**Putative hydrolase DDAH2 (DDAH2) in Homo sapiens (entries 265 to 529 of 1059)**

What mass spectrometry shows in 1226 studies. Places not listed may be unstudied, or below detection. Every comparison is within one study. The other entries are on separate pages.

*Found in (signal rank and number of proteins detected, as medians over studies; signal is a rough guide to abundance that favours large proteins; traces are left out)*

- SEM cells	rank 1400 of 8100 (1 study)
- articular chondrocytes	rank 1000 of 4000 (2 studies, 500 to 1500)
- Panc 10.05 cells	rank 1200 of 5500 (1 study)
- LX-2 cells	rank 1400 of 7300 (2 studies, 1200 to 1600)
- Purkinje cells	rank 930 of 3400 (1 study)
- NB1 cells	rank 1500 of 8300 (2 studies, 1100 to 1800)
- SK-N-SH cells (Homo sapiens with West Nile virus)	rank 900 of 3200 (1 study)
- LOUCY cells	rank 970 of 3600 (1 study)
- iPSC-derived neural stem cells	rank 620 of 1500 (1 study)
- glioblastoma tumor	rank 900 of 3100 (1 study)
- iPSC-derived astrocytes (Homo sapiens with JC polyomavirus)	rank 1400 of 7600 (1 study)
- temporal lobe	rank 990 of 3800 (1 study)
- neuroblastoma cells	rank 1000 of 3800 (1 study)
- rectal cancer	rank 1000 of 4000 (1 study)
- Ewing sarcoma cells	rank 1400 of 7300 (1 study)
- SK-N-SH cells (Homo sapiens with Japanese encephalitis virus)	rank 930 of 3200 (1 study)
- U2OS cells	rank 1300 of 6400 (15 studies, middle half 1100 to 2200)
- intestinal organoid monolayers (Homo sapiens with microbial community)	rank 1300 of 6300 (1 study)
- cancer cell lines	rank 1400 of 6900 (2 studies, 1100 to 1700)
- pancreatic ductal adenocarcinoma xenograft (Homo sapiens with Mus musculus)	rank 880 of 2800 (1 study)
- nasal mucosa	rank 1000 of 4000 (1 study)
- HMC3 cells	rank 1500 of 8100 (2 studies)
- colorectal tumor	rank 1100 of 4000 (5 studies, 470 to 2800)
- PANC-1 and stellate cell co-culture	rank 780 of 2200 (1 study)
- SET-2 cells	rank 1300 of 5900 (1 study)
- pheochromocytoma cells	rank 1000 of 3600 (1 study)
- gastric tumor stroma	rank 660 of 1500 (1 study)
- paraganglioma	rank 980 of 3500 (1 study)
- PC-3 cells	rank 1300 of 5800 (10 studies, middle half 1000 to 1600)
- alveoli	rank 630 of 1400 (1 study)
- SNU-475 cells	rank 540 of 1000 (1 study)
- adrenal medulla	rank 830 of 2400 (1 study)
- hTERT RPE-1 cells	rank 1400 of 7100 (3 studies, 1400 to 2700)
- 1321N1 cells	rank 1800 of 11000 (1 study)
- dentate gyrus	rank 1200 of 4900 (1 study)
- frontal cortex	rank 1000 of 3700 (5 studies, 860 to 1400)
- MRC-5 cells	rank 1200 of 4700 (2 studies, 860 to 1500)
- naive B cells	rank 980 of 3300 (2 studies, 500 to 1500)
- cerebellum	rank 1000 of 3700 (5 studies, 940 to 2000)
- dental pulp stem cells	rank 1100 of 4400 (1 study)
- lung alveoli	rank 710 of 1700 (1 study)
- cardiac organoids	rank 1200 of 5200 (2 studies, 720 to 1800)
- MCF7-TR cells	rank 620 of 1300 (1 study)
- iPSC-derived neural stem cells (Homo sapiens with Zika virus)	rank 670 of 1500 (1 study)
- A549-hACE2 cells	rank 1400 of 6700 (1 study)
- dermal fibroblasts	rank 1300 of 5300 (10 studies, middle half 930 to 1400)
- melanoma	rank 1500 of 7300 (3 studies, 900 to 4600)
- SK-N-SH cells	rank 1000 of 3300 (1 study)
- BT-474 cells	rank 1300 of 5800 (4 studies, 510 to 2400)
- platelets	rank 1000 of 3300 (6 studies, 200 to 1100)
- organotypic epidermis	rank 1400 of 6700 (1 study)
- Kasumi-1 cells	rank 1200 of 4500 (3 studies, 1200 to 1500)
- BT-549 cells	rank 1400 of 5900 (4 studies, 700 to 3000)
- A549-hACE2 cells (Homo sapiens with Severe acute respiratory syndrome coronavirus 2)	rank 1400 of 6700 (1 study)
- mature monocyte-derived dendritic cells (Homo sapiens with human herpesvirus 1)	rank 1100 of 3800 (1 study)
- craniopharyngioma	rank 1100 of 3600 (1 study)
- lens	rank 560 of 980 (1 study)
- COR-L24 cells	rank 1600 of 8500 (1 study)
- AML blasts	rank 1400 of 5800 (2 studies, 960 to 1700)
- pancreatic tumor epithelium	rank 1000 of 3200 (1 study)
- MD55A3 cells	rank 1600 of 7700 (1 study)
- induced pluripotent stem cells	rank 1500 of 7200 (19 studies, middle half 1200 to 2000)
- placental villi (Homo sapiens with Zika virus)	rank 1000 of 3200 (1 study)
- Hs68 cells	rank 610 of 1200 (1 study)
- monocyte-derived mature dendritic cells (Homo sapiens with Human alphaherpesvirus 1)	rank 1100 of 3900 (1 study)
- tear fluid	rank 870 of 2400 (5 studies, 720 to 1200)
- occipital artery	rank 1200 of 4200 (1 study)
- T47D cells	rank 1200 of 4200 (8 studies, middle half 800 to 1700)
- outer annulus fibrosus	rank 700 of 1500 (1 study)
- follicular fluid	rank 560 of 980 (1 study)
- bone marrow stromal cells	rank 960 of 2800 (2 studies, 940 to 980)
- tubulointerstitium	rank 650 of 1300 (1 study)
- nasal epithelium ALI culture	rank 1200 of 4300 (1 study)
- SK-N-SH cells (Homo sapiens with Severe acute respiratory syndrome coronavirus 2)	rank 1200 of 4600 (1 study)
- pancreatic islets	rank 1300 of 4700 (3 studies, 770 to 2100)
- mesenchymal stem cells	rank 1500 of 6300 (3 studies, 1000 to 3200)
- melanoma tumor	rank 970 of 2700 (1 study)
- intervertebral disc	rank 690 of 1400 (1 study)
- CFPAC-1 cells	rank 870 of 2200 (2 studies, 720 to 1000)
- SaOS-2 cells	rank 1400 of 5400 (2 studies, 510 to 2200)
- epithelium overlying fibroblastic foci	rank 930 of 2500 (1 study)
- HMEC-1 cells	rank 1100 of 3300 (1 study)
- iPSC-derived cardiomyocyte differentiation culture	rank 1200 of 4400 (1 study)
- stratum corneum	rank 1100 of 3500 (1 study)
- EOL-1 cells	rank 1400 of 5900 (1 study)
- gastric cancer cell lines	rank 1600 of 7500 (1 study)
- colon goblet cells	rank 1600 of 6800 (1 study)
- liver	rank 1300 of 4700 (20 studies, middle half 1100 to 1600)
- ARPE-19 cells	rank 1500 of 6600 (2 studies, 1000 to 2100)
- iPSC-derived astrocytes	rank 1600 of 6800 (4 studies, 510 to 3600)
- CD34+ bone marrow cells	rank 1200 of 4100 (1 study)
- pelvis	rank 1400 of 5400 (1 study)
- placental villi	rank 1100 of 3200 (1 study)
- bone marrow leukemic blasts	rank 890 of 2200 (1 study)
- HSB-2 cells	rank 1100 of 3300 (1 study)
- esophagus	rank 1500 of 5800 (3 studies, 1200 to 2400)
- SNU-387 cells	rank 1500 of 6300 (2 studies, 730 to 2300)
- ascending colon	rank 910 of 2300 (1 study)
- MDA-MB-415 cells	rank 1200 of 4000 (1 study)
- nasal epithelium ALI culture (Homo sapiens with Severe acute respiratory syndrome coronavirus 2)	rank 1300 of 4300 (1 study)
- RERF-LC-KJ cells	rank 1100 of 3300 (1 study)
- RD cells	rank 1700 of 7700 (2 studies, 1100 to 2300)
- SUIT-2 cells	rank 930 of 2300 (2 studies, 840 to 1000)
- chronic lymphocytic leukemia cells	rank 1200 of 3800 (3 studies, 1200 to 1400)
- skull bone marrow	rank 1300 of 4300 (1 study)
- SW620 cells	rank 1600 of 6500 (5 studies, 1300 to 4400)
- internal thoracic artery endothelial cells	rank 1100 of 3000 (1 study)
- DAOY cells	rank 1500 of 5900 (2 studies, 1400 to 1600)
- monocyte-derived mature dendritic cells	rank 1200 of 3900 (1 study)
- myospheres	rank 970 of 2500 (1 study)
- thrombus	rank 940 of 2300 (1 study)
- midbrain organoids	rank 1300 of 4400 (2 studies, 180 to 2400)
- MCF7 and T47D cells	rank 1700 of 7400 (1 study)
- PEER cells	rank 1100 of 3400 (1 study)
- T24 cells	rank 1500 of 5700 (3 studies, 1400 to 3400)
- sonicate fluid	rank 850 of 1900 (2 studies, 510 to 1200)
- low-grade serous ovarian carcinoma cell lines	rank 1500 of 5500 (1 study)
- granulosa cells	rank 1300 of 4000 (4 studies, 520 to 1900)
- astrocytes (Homo sapiens with Severe acute respiratory syndrome coronavirus 2)	rank 1500 of 5600 (1 study)
- peripheral blood mononuclear cells	rank 1600 of 6100 (4 studies, 1100 to 1900)
- patient-derived glioblastoma cells	rank 1300 of 4100 (1 study)
- proximal colon	rank 790 of 1600 (1 study)
- VCaP cells	rank 1600 of 6300 (2 studies, 1200 to 2000)
- bone marrow plasma cells	rank 1400 of 4900 (2 studies, 1300 to 1500)
- cerebral cortex	rank 1400 of 4600 (6 studies, 61 to 1900)
- pancreas	rank 1200 of 3600 (6 studies, 940 to 1400)
- mature monocyte-derived dendritic cells (Homo sapiens with human herpesvirus 2)	rank 1200 of 3800 (1 study)
- prefrontal cortex	rank 1400 of 5100 (2 studies, 510 to 2400)
- circulating osteoprogenitor cells	rank 1100 of 2900 (1 study)
- bone marrow	rank 1200 of 3800 (2 studies, 1100 to 1400)
- iPSC-derived macrophages	rank 1400 of 4500 (4 studies, 780 to 2100)
- Calu-3 cells (Homo sapiens with Severe acute respiratory syndrome coronavirus 2)	rank 1700 of 7400 (3 studies, 1100 to 1900)
- NIH:OVCAR-3 cells	rank 1400 of 4900 (1 study)
- Calu-3 cells	rank 1700 of 7400 (2 studies, 1100 to 2400)
- gastric tumor tissue immune cells	rank 820 of 1600 (1 study)
- H441 cells	rank 1800 of 7700 (2 studies, 1400 to 2200)
- bone marrow stromal stem cells	rank 1200 of 3700 (1 study)
- dermal microvascular endothelial cells	rank 1700 of 6700 (2 studies, 960 to 2400)
- 22Rv1 cells	rank 1500 of 5100 (8 studies, middle half 1400 to 1700)
- blood platelets	rank 1000 of 2600 (4 studies, 810 to 1900)
- MCF-7 cells	rank 1400 of 4600 (26 studies, middle half 1100 to 2000)
- small intestine epithelium	rank 610 of 890 (1 study)
- colorectal cancer organoids	rank 1600 of 6200 (3 studies, 1600 to 1700)
- TT cells	rank 1900 of 8100 (1 study)
- MEG-01 cells	rank 1800 of 7300 (2 studies, 1200 to 2300)
- aortic smooth muscle cells	rank 1500 of 5300 (1 study)
- terminal ileum	rank 810 of 1500 (1 study)
- HK-2 cells (Homo sapiens with Severe acute respiratory syndrome coronavirus 2)	rank 1400 of 4300 (1 study)
- monocyte-derived mature dendritic cells (Homo sapiens with Human alphaherpesvirus 2)	rank 1300 of 3900 (1 study)
- KARPAS-45 cells	rank 1200 of 3400 (1 study)
- fibroblasts (Homo sapiens with Murine respirovirus)	rank 1800 of 7300 (1 study)
- Ewing sarcoma xenograft tumors (Homo sapiens with Mus musculus)	rank 1600 of 5600 (1 study)
- AC16 cells (Homo sapiens with Severe acute respiratory syndrome coronavirus 2)	rank 1400 of 4400 (1 study)
- ocular surface	rank 840 of 1600 (1 study)
- heart left ventricle	rank 1200 of 3100 (5 studies, 770 to 1400)
- MDA-MB-231 cells	rank 1500 of 4800 (28 studies, middle half 1000 to 2000)
- distal colon	rank 840 of 1600 (1 study)
- exocrine pancreas	rank 1600 of 5800 (2 studies, 1100 to 2100)
- HK-2 cells	rank 1400 of 4600 (2 studies, 350 to 2500)
- NT2 cells	rank 1700 of 6100 (2 studies, 1500 to 1800)
- BeWo b30 cells	rank 1400 of 4000 (1 study)
- CHME3 cells	rank 1300 of 3800 (1 study)
- intervertebral disc (Homo sapiens with Mycobacterium tuberculosis)	rank 790 of 1400 (1 study)
- SW1463 cells	rank 2000 of 8600 (1 study)
- premotor cortex	rank 1300 of 3700 (1 study)
- Huh-7 Lunet cells	rank 1100 of 2700 (1 study)
- PeTa cells	rank 1300 of 3700 (1 study)
- luminal progenitor cells	rank 1700 of 5800 (1 study)
- Huh7 cells	rank 1800 of 7200 (11 studies, middle half 1200 to 2400)
- cardiac fibroblasts	rank 1200 of 3200 (2 studies, 1100 to 1300)
- MCF10A cells	rank 2000 of 8400 (2 studies, 1600 to 2400)
- myocardium	rank 1200 of 2800 (1 study)
- 3D intestinal model	rank 720 of 1100 (1 study)
- metastatic tumor	rank 1000 of 2100 (1 study)
- 3D intestinal model (Homo sapiens with Entamoeba histolytica)	rank 780 of 1200 (1 study)
- tumor interstitial fluid	rank 820 of 1400 (2 studies, 180 to 1500)
- Huh7 cells (Homo sapiens with Severe acute respiratory syndrome coronavirus 2)	rank 1900 of 7600 (1 study)
- A1847 cells	rank 1500 of 4400 (1 study)
- THP-1 cells (Homo sapiens with Semliki Forest virus)	rank 1600 of 4900 (1 study)
- DKFZ-BT66 cells	rank 1700 of 5700 (1 study)
- cardiac microtissue	rank 1300 of 3300 (1 study)
- fibroblasts	rank 1700 of 5700 (6 studies, 920 to 2700)
- Caco-2 cells (Homo sapiens with Severe acute respiratory syndrome coronavirus 2)	rank 1600 of 5100 (4 studies, 780 to 3000)
- astrocytes (Homo sapiens with Human immunodeficiency virus 1 with Severe acute respiratory syndrome coronavirus 2)	rank 1700 of 5600 (1 study)
- BJ-5ta cells	rank 1800 of 6400 (1 study)
- nasal secretions	rank 850 of 1400 (1 study)
- CD4+CCR6+ T cells	rank 1600 of 5000 (1 study)
- NALM-6 cells	rank 2100 of 8100 (1 study)
- monocyte-derived macrophages	rank 1700 of 5700 (7 studies, 860 to 3700)
- SCC13 cells	rank 1500 of 4400 (1 study)
- A2780 cells	rank 1800 of 6100 (4 studies, 740 to 2400)
- liver spheroids	rank 1800 of 5900 (1 study)
- HFF-1 cells	rank 1600 of 4700 (4 studies, 550 to 2300)
- HCA2 fibroblasts	rank 1000 of 2000 (1 study)
- umbilical cord blood	rank 1100 of 2200 (1 study)
- macrophages	rank 1400 of 3600 (2 studies, 1300 to 1500)
- ABC-1 cells	rank 1300 of 3300 (1 study)
- cytotrophoblast progenitor cells	rank 1300 of 2900 (1 study)
- heart	rank 1200 of 2800 (5 studies, 730 to 1500)
- MEL202 R625G-DEG cells	rank 2100 of 7900 (1 study)
- endothelial cells	rank 1500 of 4300 (1 study)
- oral squamous cell carcinoma tissue	rank 960 of 1700 (1 study)
- iPS cells	rank 1500 of 3800 (4 studies, 1200 to 1700)
- Caco-2 cells	rank 1600 of 4900 (6 studies, 500 to 1800)
- decidua	rank 1000 of 1900 (1 study)
- Tig120 fibroblasts	rank 1400 of 3500 (1 study)
- dorsolateral prefrontal cortex	rank 1300 of 2800 (1 study)
- NCI-H838 cells	rank 1300 of 3100 (1 study)
- menstrual blood-derived mesenchymal stem cells	rank 850 of 1300 (1 study)
- ChiPS4 cells	rank 1500 of 3900 (1 study)
- adipose-derived stem cells	rank 1300 of 3100 (1 study)
- NLF cells	rank 1400 of 3600 (1 study)
- colon organoids	rank 2100 of 7500 (1 study)
- ERα-CALUX cells	rank 1700 of 4700 (1 study)
- SK-OV-3 cells	rank 1500 of 3900 (5 studies, 320 to 1900)
- BT-20 cells	rank 1900 of 6000 (2 studies, 1400 to 2400)
- QBI-293 cells	rank 2000 of 7000 (1 study)
- amniotic fluid	rank 1000 of 1700 (2 studies, 830 to 1200)
- SK-N-BE(2) cells (Homo sapiens with Human alphaherpesvirus 3)	rank 1800 of 5600 (1 study)
- HFFF-TERT fibroblasts (Homo sapiens with Human betaherpesvirus 5)	rank 2100 of 7000 (2 studies, 1700 to 2400)
- SGBS preadipocytes	rank 1300 of 2600 (1 study)
- Jurkat cells	rank 2000 of 6500 (15 studies, middle half 1300 to 2500)
- temporal cortex	rank 1700 of 4800 (2 studies, 1500 to 2000)
- embryonic stem cells	rank 2100 of 7100 (6 studies, 740 to 2800)
- sperm	rank 1700 of 4500 (6 studies, 620 to 2200)
- MFM223 and MDA-MB-231 cells	rank 2100 of 6900 (1 study)
- A549 cells (Homo sapiens with Influenza A virus)	rank 2300 of 8600 (3 studies, 1900 to 3900)
- glioma stem cells	rank 2300 of 8500 (2 studies, 1400 to 3200)
- HT-29 cells	rank 2200 of 7500 (5 studies, 980 to 3800)
- testis	rank 1600 of 3900 (2 studies, 1300 to 1900)
- iPSC-derived endothelial cells	rank 2100 of 6700 (1 study)
- VL-17A cells	rank 2000 of 6100 (1 study)
- U-87 MG cells	rank 2200 of 7400 (3 studies, 1600 to 2600)
- SK-N-BE(2) cells	rank 2100 of 6600 (2 studies, 1500 to 2600)
- DKFZ-BT40 cells	rank 1900 of 5600 (1 study)
- THP-1 cells	rank 1900 of 5500 (14 studies, middle half 1400 to 2500)
- Huh1 cells	rank 2000 of 5900 (2 studies, 1500 to 2500)
- HFFF-TERT fibroblasts	rank 2200 of 6900 (2 studies, 1800 to 2500)
- SW480 and SW620 cells	rank 1600 of 3700 (1 study)
- HepG2 cells	rank 2200 of 7000 (16 studies, middle half 1900 to 3300)
- pericytes (Homo sapiens with Severe acute respiratory syndrome coronavirus 2)	rank 2100 of 6500 (1 study)
- trophoblast stem cells	rank 1900 of 5200 (2 studies, 1800 to 2000)
- LUHMES cells	rank 1800 of 4700 (2 studies, 1600 to 2000)
- honeycomb cyst airway	rank 1600 of 3500 (1 study)
- 92-1 cells	rank 1400 of 2900 (1 study)
- intestinal epithelial cell monolayers	rank 2000 of 5500 (1 study)
- 1BR3-hTERT cells	rank 2300 of 7400 (1 study)
- Huh7 cells (Homo sapiens with MERS coronavirus)	rank 2200 of 6900 (1 study)
- occipital cortex	rank 1700 of 3800 (1 study)
- A-498 cells	rank 2300 of 7400 (1 study)
- pericytes (Homo sapiens with Human immunodeficiency virus 1 with Severe acute respiratory syndrome coronavirus 2)	rank 2200 of 6500 (1 study)
- bile	rank 1200 of 2000 (2 studies, 1000 to 1400)
- left atrial appendage	rank 1300 of 2200 (1 study)
- TEX cells	rank 2200 of 6800 (1 study)
- neutrophils	rank 1500 of 3100 (4 studies, 940 to 2200)
- kidney tubular epithelial cells	rank 2600 of 9200 (1 study)
- A549 cells (Homo sapiens with Simian adenovirus Y25 with Severe acute respiratory syndrome coronavirus 2)	rank 2200 of 6400 (1 study)
- transplanted colon organoids	rank 1900 of 4700 (1 study)
- SNU-C5 cells (Homo sapiens with Escherichia coli)	rank 2600 of 9100 (1 study)
- sputum	rank 1200 of 1800 (1 study)
- HFFF-TERT fibroblasts (Homo sapiens with Vaccinia virus)	rank 2300 of 6900 (2 studies, 2000 to 2600)
- NCI-H660 cells	rank 2700 of 9500 (1 study)
- JJN-3 cells	rank 2600 of 8400 (1 study)
- LM2 cells	rank 2400 of 7400 (1 study)
- intestine	rank 1400 of 2400 (2 studies, 990 to 1700)